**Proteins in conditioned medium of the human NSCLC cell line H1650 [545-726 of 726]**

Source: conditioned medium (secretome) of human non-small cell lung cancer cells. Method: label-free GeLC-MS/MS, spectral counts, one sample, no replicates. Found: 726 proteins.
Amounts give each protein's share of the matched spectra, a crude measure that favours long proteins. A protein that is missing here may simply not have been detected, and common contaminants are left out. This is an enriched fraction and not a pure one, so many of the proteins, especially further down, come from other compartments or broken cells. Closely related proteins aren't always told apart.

| rank | gene | share (%) | usual location |
| --- | --- | --- | --- |
| 545 | ARPC1A | 0.037 | cytoplasm and cytoskeleton |
| 546 | HNRNPL | 0.037 | nucleus and nucleoplasm |
| 547 | RAB5C | 0.037 | cell membrane and early endosome membrane |
| 548 | GRPEL1 | 0.037 | mitochondrion |
| 549 | RNH1 | 0.037 | cytoplasm and nucleus |
| 550 | TWF2 | 0.037 | cytoplasm and cytoskeleton |
| 551 | ADAM10 | 0.037 | cell membrane and Golgi |
| 552 | ACOT7 | 0.037 | cytoplasm and cytosol |
| 553 | OLA1 | 0.037 | cytoplasm and nucleus |
| 554 | PRDX5 | 0.037 | mitochondrion and cytoplasm |
| 555 | FKBP3 | 0.037 | nucleus |
| 556 | STRAP | 0.037 | cytoplasm and nucleus |
| 557 | COPB1 | 0.037 | cytoplasm and Golgi |
| 558 | HMGB2 | 0.037 | nucleus and chromosome |
| 559 | PPP3CA | 0.037 | cytoplasm and cell membrane |
| 560 | LAMP2 | 0.037 | lysosome and endosome membrane |
| 561 | TMSB10 | 0.037 | cytoplasm and cytoskeleton |
| 562 | GMFB | 0.037 |  |
| 563 | GART | 0.037 |  |
| 564 | HYOU1 | 0.037 | endoplasmic reticulum |
| 565 | S100A13 | 0.037 | cytoplasm and secreted |
| 566 | NONO | 0.037 | nucleus and nucleolus |
| 567 | REXO2 | 0.037 | mitochondrion and cytoplasm |
| 568 | ZNF207 | 0.037 | nucleus and chromosome |
| 569 | ARPC5 | 0.037 | cytoplasm and cytoskeleton |
| 570 | TXNDC17 | 0.037 | cytoplasm |
| 571 | MCM6 | 0.037 | nucleus and chromosome |
| 572 | RBBP4 | 0.037 | nucleus and chromosome |
| 573 | GALNT2 | 0.037 | Golgi and secreted |
| 574 | RBM3 | 0.037 | nucleus and cytoplasm |
| 575 | TUBB | 0.037 | cytoplasm and cytoskeleton |
| 576 | HSD17B4 | 0.037 | peroxisome |
| 577 | VASN | 0.037 | membrane and secreted |
| 578 | PPA1 | 0.037 | cytoplasm |
| 579 | GABARAPL2 | 0.037 | cytoplasmic vesicle and autophagosome |
| 580 | SH3BGRL3 | 0.037 | cytoplasm and cytosol |
| 581 | HDDC2 | 0.037 |  |
| 582 | CIAO1 | 0.037 | cytoplasm |
| 583 | PSMD3 | 0.037 |  |
| 584 | SUMO1 | 0.037 | nucleus and cytoplasm |
| 585 | PSMB4 | 0.037 | cytoplasm and nucleus |
| 586 | PAFAH1B3 | 0.037 | cytoplasm |
| 587 | EIF1AX | 0.037 | cytoplasm |
| 588 | SEMA7A | 0.037 | cell membrane |
| 589 | MESD | 0.037 | endoplasmic reticulum |
| 590 | EFTUD2 | 0.037 | nucleus |
| 591 | EDF1 | 0.037 | cytoplasm and nucleus |
| 592 | GALNS | 0.037 | lysosome |
| 593 | P3H1 | 0.037 | endoplasmic reticulum and secreted |
| 594 | WDR12 | 0.037 | nucleus and nucleolus |
| 595 | CFL2 | 0.037 | nucleus and cytoplasm |
| 596 | TOR1B | 0.037 | endoplasmic reticulum and nucleus |
| 597 | COPS5 | 0.037 | cytoplasm and cytosol |
| 598 | SUB1 | 0.037 | nucleus |
| 599 | CLTA | 0.037 | cytoplasmic vesicle membrane and membrane |
| 600 | CMPK1 | 0.037 | nucleus and cytoplasm |
| 601 | TXNL1 | 0.037 | cytoplasm and nucleus |
| 602 | CRTAP | 0.037 | secreted and extracellular space |
| 603 | UBA2 | 0.037 | cytoplasm and nucleus |
| 604 | PCMT1 | 0.037 | cytoplasm and cytosol |
| 605 | S100A8 | 0.037 | secreted and cytoplasm |
| 606 | BAG3 | 0.037 | nucleus and cytoplasm |
| 607 | UBE2N | 0.037 | nucleus and cytoplasm |
| 608 | GNPDA1 | 0.037 | cytoplasm |
| 609 | CNN3 | 0.037 |  |
| 610 | ALDOC | 0.037 |  |
| 611 | COPE | 0.037 | cytoplasm and Golgi |
| 612 | ALDH9A1 | 0.037 | cytoplasm and cytosol |
| 613 | CAPRIN1 | 0.037 | cytoplasm and cytoplasmic ribonucleoprotein granule |
| 614 | SKP1 | 0.037 |  |
| 615 | GLRX3 | 0.037 | cytoplasm and cytosol |
| 616 | MFAP5 | 0.037 | secreted and extracellular space |
| 617 | SRSF9 | 0.037 | nucleus |
| 618 | RPLP2 | 0.037 |  |
| 619 | VPS35 | 0.037 | cytoplasm and membrane |
| 620 | NUCB2 | 0.037 | Golgi and membrane |
| 621 | SNRPA | 0.037 | nucleus |
| 622 | PRSS23 | 0.037 | secreted |
| 623 | NANS | 0.037 |  |
| 624 | ALYREF | 0.027 | nucleus and cytoplasm |
| 625 | WDR5 | 0.027 | nucleus |
| 626 | RPS20 | 0.027 | cytoplasm |
| 627 | EXTL2 | 0.027 | endoplasmic reticulum and secreted |
| 628 | MARCKS | 0.027 | cell membrane and cytoplasm |
| 629 | PFAS | 0.027 | cytoplasm |
| 630 | SF3A3 | 0.027 | nucleus |
| 631 | COL5A1 | 0.027 | secreted and extracellular space |
| 632 | SMC1A | 0.027 | nucleus and chromosome |
| 633 | HIBADH | 0.027 | mitochondrion |
| 634 | RPS28 | 0.027 | cytoplasm and cytosol |
| 635 | DNASE2 | 0.027 | lysosome |
| 636 | RSU1 | 0.027 |  |
| 637 | PPP2CA | 0.027 | cytoplasm and nucleus |
| 638 | IL18 | 0.027 | cytoplasm and cytosol |
| 639 | PLA2G15 | 0.027 | lysosome and secreted |
| 640 | CHMP4B | 0.027 | cytoplasm and cytosol |
| 641 | LGMN | 0.027 | lysosome |
| 642 | SF3B5 | 0.027 | nucleus |
| 643 | POLR2H | 0.027 | nucleus and nucleolus |
| 644 | RPS27 | 0.027 | cytoplasm and nucleus |
| 645 | SERPINF1 | 0.027 | secreted and melanosome |
| 646 | DHX9 | 0.027 | nucleus and nucleoplasm |
| 647 | SF3B6 | 0.027 | nucleus |
| 648 | PPIC | 0.027 | cytoplasm |
| 649 | SSB | 0.027 | nucleus |
| 650 | UQCRH | 0.027 | mitochondrion |
| 651 | PFDN1 | 0.027 |  |
| 652 | MYL1 | 0.027 |  |
| 653 | GYG1 | 0.027 | cytoplasm and nucleus |
| 654 | XYLT1 | 0.027 | Golgi and secreted |
| 655 | SDC2 | 0.027 | membrane |
| 656 | RAB2A | 0.027 | endoplasmic reticulum and melanosome |
| 657 | FKBP9 | 0.027 | endoplasmic reticulum |
| 658 | COX6B1 | 0.027 | mitochondrion |
| 659 | TXNL4A | 0.027 | nucleus |
| 660 | TNFRSF12A | 0.027 | membrane |
| 661 | RBX1 | 0.027 | cytoplasm and nucleus |
| 662 | PTMS | 0.027 |  |
| 663 | SNRPE | 0.027 | cytoplasm and cytosol |
| 664 | HUWE1 | 0.027 | cytoplasm and nucleus |
| 665 | VGF | 0.027 | secreted and cytoplasmic vesicle |
| 666 | CHCHD2 | 0.027 | nucleus and mitochondrion |
| 667 | PURB | 0.027 | nucleus |
| 668 | PSMG3 | 0.027 |  |
| 669 | UBL5 | 0.027 | cytoplasm and nucleus |
| 670 | PPM1G | 0.027 | cytoplasm and membrane |
| 671 | HEBP2 | 0.027 | cytoplasm and mitochondrion |
| 672 | DTD1 | 0.027 | nucleus and cytoplasm |
| 673 | RPS19 | 0.027 | cytoplasm and nucleus |
| 674 | TIPRL | 0.027 | cytoplasm |
| 675 | FAH | 0.027 |  |
| 676 | UBE2I | 0.027 | nucleus and cytoplasm |
| 677 | DNAJB11 | 0.027 | endoplasmic reticulum |
| 678 | PPP5C | 0.027 | nucleus and cytoplasm |
| 679 | SUMF2 | 0.027 | endoplasmic reticulum |
| 680 | CCN1 | 0.027 | secreted |
| 681 | DDAH1 | 0.027 |  |
| 682 | RCN2 | 0.027 | endoplasmic reticulum |
| 683 | RARS1 | 0.027 | cytoplasm and cytosol |
| 684 | SRM | 0.027 |  |
| 685 | ST13 | 0.027 | cytoplasm |
| 686 | ATP6V1A | 0.027 | cytoplasm and cytosol |
| 687 | NHERF1 | 0.027 | cytoplasm and apical cell membrane |
| 688 | XPNPEP1 | 0.027 | cytoplasm and cytosol |
| 689 | HSPA13 | 0.027 | microsome and endoplasmic reticulum |
| 690 | SERPINB1 | 0.027 | secreted and cytoplasm |
| 691 | CRKL | 0.027 |  |
| 692 | GBE1 | 0.027 |  |
| 693 | GBA1 | 0.027 | lysosome |
| 694 | TPD52L2 | 0.027 |  |
| 695 | COPB2 | 0.027 | cytoplasm and cytosol |
| 696 | PCBD1 | 0.027 | cytoplasm and nucleus |
| 697 | CLIC4 | 0.027 | cytoplasm and cytoskeleton |
| 698 | TUBB2A | 0.027 | cytoplasm and cytoskeleton |
| 699 | IMPA1 | 0.027 | cytoplasm |
| 700 | TNPO1 | 0.027 | cytoplasm and nucleus |
| 701 | PSME1 | 0.027 |  |
| 702 | PSPH | 0.027 | cytoplasm and cytosol |
| 703 | ACYP1 | 0.027 |  |
| 704 | AP1M1 | 0.027 | Golgi and cytoplasmic vesicle |
| 705 | KIF5B | 0.027 | cytoplasm and cytoskeleton |
| 706 | PSMC6 | 0.027 | cytoplasm and nucleus |
| 707 | PSMC5 | 0.027 | cytoplasm and nucleus |
| 708 | PRPF19 | 0.027 | nucleus and nucleoplasm |
| 709 | UBLCP1 | 0.027 | nucleus |
| 710 | AIFM1 | 0.027 | mitochondrion and cytoplasm |
| 711 | SAE1 | 0.027 | nucleus |
| 712 | RO60 | 0.027 | cytoplasm |
| 713 | PAICS | 0.027 |  |
| 714 | NAXE | 0.027 | mitochondrion and secreted |
| 715 | GM2A | 0.027 | lysosome |
| 716 | UCHL3 | 0.027 | cytoplasm |
| 717 | ARHGDIB | 0.027 | cytoplasm and cytosol |
| 718 | PPP4C | 0.027 | cytoplasm and nucleus |
| 719 | NEDD8 | 0.027 | nucleus |
| 720 | PPIL1 | 0.027 | nucleus |
| 721 | MTPN | 0.027 | cytoplasm and nucleus |
| 722 | RANBP1 | 0.027 |  |
| 723 | DKK1 | 0.027 | secreted |
| 724 | ACO1 | 0.027 | cytoplasm and cytosol |
| 725 | APEX1 | 0.027 | nucleus and nucleolus |
| 726 | PHF5A | 0.027 | nucleus |